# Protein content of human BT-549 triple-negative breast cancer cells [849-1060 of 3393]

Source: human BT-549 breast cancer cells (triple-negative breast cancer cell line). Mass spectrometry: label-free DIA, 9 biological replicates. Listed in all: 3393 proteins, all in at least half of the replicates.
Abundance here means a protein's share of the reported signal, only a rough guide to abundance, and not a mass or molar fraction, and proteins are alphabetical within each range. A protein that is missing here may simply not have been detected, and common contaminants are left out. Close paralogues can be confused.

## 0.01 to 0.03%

| gene name | name |
| --- | --- |
| ACADM | Medium-chain specific acyl-CoA dehydrogenase, mitochondrial |
| ACAT2 | Acetyl-CoA acetyltransferase, cytosolic |
| ACTL6A | Actin-like protein 6A |
| AIMP1 | Aminoacyl tRNA synthase complex-interacting multifunctional protein 1 |
| ALDH7A1 | Alpha-aminoadipic semialdehyde dehydrogenase |
| ANLN | Anillin |
| ANXA4 | Annexin A4 |
| ANXA7 | Annexin A7 |
| AP1M1 | AP-1 complex subunit mu-1 |
| ARPC1B | Actin-related protein 2/3 complex subunit 1B |
| ATIC | Bifunctional purine biosynthesis protein ATIC |
| ATP5F1D | ATP synthase F(1) complex subunit delta, mitochondrial |
| ATP5PF | ATP synthase peripheral stalk subunit F6, mitochondrial |
| ATP5PO | ATP synthase peripheral stalk subunit OSCP, mitochondrial |
| ATP6V0D1 | V-type proton ATPase subunit d 1 |
| BID | BH3-interacting domain death agonist |
| BOP1 | Ribosome biogenesis protein BOP1 |
| BUB3 | Mitotic checkpoint protein BUB3 |
| CAD | Multifunctional protein CAD |
| CAPRIN1 | Caprin-1 |
| CASP3 | Caspase-3 |
| CBX5 | Chromobox protein homolog 5 |
| CCDC124 | Coiled-coil domain-containing protein 124 |
| CD151 | CD151 antigen |
| CD2BP2 | CD2 antigen cytoplasmic tail-binding protein 2 |
| CD70 | CD70 antigen |
| CD99 | CD99 antigen |
| CDCP1 | CUB domain-containing protein 1 |
| CDK1 | Cyclin-dependent kinase 1 |
| CDV3 | Protein CDV3 homolog |
| CKAP5 | Cytoskeleton-associated protein 5 |
| CLTC | Clathrin heavy chain 1 |
| CNBP | CCHC-type zinc finger nucleic acid binding protein |
| COA7 | Cytochrome c oxidase assembly factor 7 |
| COL5A2 | Collagen alpha-2(V) chain |
| COPS2 | COP9 signalosome complex subunit 2 |
| CORO1B | Coronin-1B |
| COX6B1 | Cytochrome c oxidase subunit 6B1 |
| COX7A2 | Cytochrome c oxidase subunit 7A2, mitochondrial |
| CRIP2 | Cysteine-rich protein 2 |
| CTNND1 | Catenin delta-1 |
| CTPS1 | CTP synthase 1 |
| CYFIP1 | Cytoplasmic FMR1-interacting protein 1 |
| DBNL | Drebrin-like protein |
| DDX1 | ATP-dependent RNA helicase DDX1 |
| DDX23 | Probable ATP-dependent RNA helicase DDX23 |
| DDX5 | Probable ATP-dependent RNA helicase DDX5 |
| DHCR24 | Delta(24)-sterol reductase |
| DHX15 | ATP-dependent RNA helicase DHX15 |
| DNAJA2 | DnaJ homolog subfamily A member 2 |
| DNAJB1 | DnaJ homolog subfamily B member 1 |
| EDIL3 | EGF-like repeat and discoidin I-like domain-containing protein 3 |
| EFTUD2 | 116 kDa U5 small nuclear ribonucleoprotein component |
| EGFR | Epidermal growth factor receptor |
| EIF3B | Eukaryotic translation initiation factor 3 subunit B |
| EIF3I | Eukaryotic translation initiation factor 3 subunit I |
| EIF3J | Eukaryotic translation initiation factor 3 subunit J |
| EIF3K | Eukaryotic translation initiation factor 3 subunit K |
| EIF4B | Eukaryotic translation initiation factor 4B |
| EIF5B | Eukaryotic translation initiation factor 5B |
| ELOB | Elongin-B |
| ELOC | Elongin-C |
| EMC1 | ER membrane protein complex subunit 1 |
| ENAH | Protein enabled homolog |
| ENSA | Alpha-endosulfine |
| ERAP1 | Endoplasmic reticulum aminopeptidase 1 |
| ERBIN | Erbin |
| ETFA | Electron transfer flavoprotein subunit alpha, mitochondrial |
| FH | Fumarate hydratase, mitochondrial |
| FKBP3 | Peptidyl-prolyl cis-trans isomerase FKBP3 |
| FSTL1 | Follistatin-related protein 1 |
| G3BP2 | Ras GTPase-activating protein-binding protein 2 |
| GCN1 | Stalled ribosome sensor GCN1 |
| GFUS | GDP-L-fucose synthase |
| GLG1 | Golgi apparatus protein 1 |
| GLUD1 | Glutamate dehydrogenase 1, mitochondrial |
| GMPS | GMP synthase [glutamine-hydrolyzing] |
| GNAI3 | Guanine nucleotide-binding protein G(i) subunit alpha-3 |
| GNAS | Guanine nucleotide-binding protein G(s) subunit alpha isoforms XLas |
| GNB2 | Guanine nucleotide-binding protein G(I)/G(S)/G(T) subunit beta-2 |
| GOT1 | Aspartate aminotransferase, cytoplasmic |
| GPX8 | Probable glutathione peroxidase 8 |
| GRHPR | Glyoxylate reductase/hydroxypyruvate reductase |
| GSPT1 | Eukaryotic peptide chain release factor GTP-binding subunit ERF3A |
| H1-10 | Histone H1.10 |
| HADHB | Trifunctional enzyme subunit beta, mitochondrial |
| HINT2 | Adenosine 5'-monophosphoramidase HINT2 |
| HK1 | Hexokinase-1 |
| HLA-C | HLA class I histocompatibility antigen, C alpha chain |
| HMGA1 | High mobility group protein HMG-I/HMG-Y |
| HNRNPA0 | Heterogeneous nuclear ribonucleoprotein A0 |
| HSP90AA4P | Putative heat shock protein HSP 90-alpha A4 |
| IFIT1 | Antiviral innate immune response effector IFIT1 |
| IGF2R | Cation-independent mannose-6-phosphate receptor |
| IMMT | MICOS complex subunit MIC60 |
| IPO7 | Importin-7 |
| ITGA3 | Integrin alpha-3 |
| KARS1 | Lysine--tRNA ligase |
| KIF5B | Kinesin-1 heavy chain |
| KPNA6 | Importin subunit alpha-7 |
| LAMB1 | Laminin subunit beta-1 |
| LAMC1 | Laminin subunit gamma-1 |
| LMF2 | Lipase maturation factor 2 |
| LMNB2 | Lamin-B2 |
| LRP1 | Prolow-density lipoprotein receptor-related protein 1 |
| LRRC40 | Leucine-rich repeat-containing protein 40 |
| LYPLA1 | Acyl-protein thioesterase 1 |
| MAGOH/MAGOHB | Protein mago nashi homolog |
| MCM2 | DNA replication licensing factor MCM2 |
| MCM3 | DNA replication licensing factor MCM3 |
| MCM4 | DNA replication licensing factor MCM4 |
| MCM5 | DNA replication licensing factor MCM5 |
| MCM7 | DNA replication licensing factor MCM7 |
| MEPCE | 7SK snRNA methylphosphate capping enzyme |
| MKI67 | Proliferation marker protein Ki-67 |
| MOSPD1 | Motile sperm domain-containing protein 1 |
| MRTO4 | mRNA turnover protein 4 homolog |
| MTAP | S-methyl-5'-thioadenosine phosphorylase |
| MTHFD1L | Monofunctional C1-tetrahydrofolate synthase, mitochondrial |
| MYH10 | Myosin-10 |
| NANS | N-acetylneuraminate-9-phosphate synthase |
| NAPA | Alpha-soluble NSF attachment protein |
| NAXE | NAD(P)H-hydrate epimerase |
| NCAPG | Condensin complex subunit 3 |
| NDUFA4 | Cytochrome c oxidase subunit NDUFA4 |
| NDUFS1 | NADH-ubiquinone oxidoreductase 75 kDa subunit, mitochondrial |
| NIT2 | Omega-amidase NIT2 |
| NOLC1 | Nucleolar and coiled-body phosphoprotein 1 |
| NT5E | 5'-nucleotidase |
| NUCB1 | Nucleobindin-1 |
| NUDT2 | Bis(5'-nucleosyl)-tetraphosphatase [asymmetrical] |
| NUDT3 | Diphosphoinositol polyphosphate phosphohydrolase 1 |
| NUP155 | Nuclear pore complex protein Nup155 |
| NUP205 | Nuclear pore complex protein Nup205 |
| NUP98 | Nuclear pore complex protein Nup98-Nup96 |
| P3H2 | Prolyl 3-hydroxylase 2 |
| PCMT1 | Protein-L-isoaspartate(D-aspartate) O-methyltransferase |
| PCNP | PEST proteolytic signal-containing nuclear protein |
| PDCD6 | Programmed cell death protein 6 |
| PDLIM7 | PDZ and LIM domain protein 7 |
| PGRMC1 | Membrane-associated progesterone receptor component 1 |
| PHF5A | PHD finger-like domain-containing protein 5A |
| PHGDH | D-3-phosphoglycerate dehydrogenase |
| PICALM | Phosphatidylinositol-binding clathrin assembly protein |
| PLOD2 | Procollagen-lysine,2-oxoglutarate 5-dioxygenase 2 |
| PML | Protein PML |
| POLR1E | DNA-directed RNA polymerase I subunit RPA49 |
| POR | NADPH--cytochrome P450 reductase |
| PPA2 | Inorganic pyrophosphatase 2, mitochondrial |
| PREP | Prolyl endopeptidase |
| PRPF19 | Pre-mRNA-processing factor 19 |
| PRPF40A | Pre-mRNA-processing factor 40 homolog A |
| PRRC1 | Protein PRRC1 |
| PSAP | Prosaposin |
| PSMB2 | Proteasome subunit beta type-2 |
| PSMD1 | 26S proteasome non-ATPase regulatory subunit 1 |
| PSMD12 | 26S proteasome non-ATPase regulatory subunit 12 |
| PSMD14 | 26S proteasome non-ATPase regulatory subunit 14 |
| PSMD3 | 26S proteasome non-ATPase regulatory subunit 3 |
| PSMD4 | 26S proteasome non-ATPase regulatory subunit 4 |
| PSPC1 | Paraspeckle component 1 |
| PTGES | Prostaglandin E synthase |
| PUF60 | Poly(U)-binding-splicing factor PUF60 |
| RAB5C | Ras-related protein Rab-5C |
| RALA | Ras-related protein Ral-A |
| RCC1 | Regulator of chromosome condensation |
| RCC2 | Protein RCC2 |
| RDX | Radixin |
| RFC2 | Replication factor C subunit 2 |
| RNPS1 | RNA-binding protein with serine-rich domain 1 |
| RPA2 | Replication protein A 32 kDa subunit |
| RSL1D1 | Ribosomal L1 domain-containing protein 1 |
| RSRC2 | Arginine/serine-rich coiled-coil protein 2 |
| S100A13 | Protein S100-A13 |
| SAP18 | Histone deacetylase complex subunit SAP18 |
| SCO1 | Protein SCO1 homolog, mitochondrial |
| SEC13 | Protein SEC13 homolog |
| SEC22B | Vesicle-trafficking protein SEC22b |
| SEC23B | Protein transport protein Sec23B |
| SEC23IP | SEC23-interacting protein |
| SEC31A | Protein transport protein Sec31A |
| SEPTIN9 | Septin-9 |
| SH3GL1 | Endophilin-A2 |
| SLC12A2 | Solute carrier family 12 member 2 |
| SLC25A24 | Mitochondrial adenyl nucleotide antiporter SLC25A24 |
| SLC39A14 | Metal cation symporter ZIP14 |
| SLC3A2 | Amino acid transporter heavy chain SLC3A2 |
| SMS | Spermine synthase |
| SNAP29 | Synaptosomal-associated protein 29 |
| SNRNP200 | U5 small nuclear ribonucleoprotein 200 kDa helicase |
| SNX12 | Sorting nexin-12 |
| SPARC | SPARC |
| SRP14 | Signal recognition particle 14 kDa protein |
| SRRM1 | Serine/arginine repetitive matrix protein 1 |
| SUPT16H | FACT complex subunit SPT16 |
| TAPBP | Tapasin |
| TARDBP | TAR DNA-binding protein 43 |
| TIMM10 | Mitochondrial import inner membrane translocase subunit Tim10 |
| TMEM70 | Transmembrane protein 70, mitochondrial |
| TOP1 | DNA topoisomerase 1 |
| TPR | Nucleoprotein TPR |
| TSPO | Translocator protein |
| TUBB2A | Tubulin beta-2A chain |
| TWF2 | Twinfilin-2 |
| TXNRD1 | Thioredoxin reductase 1, cytoplasmic |
| UBE2R2 | Ubiquitin-conjugating enzyme E2 R2 |
| UFM1 | Ubiquitin-fold modifier 1 |
| UQCRC2 | Cytochrome b-c1 complex subunit 2, mitochondrial |
| VAMP3 | Vesicle-associated membrane protein 3 |
| VPS26A | Vacuolar protein sorting-associated protein 26A |
| VPS35 | Vacuolar protein sorting-associated protein 35 |
| XPO7 | Exportin-7 |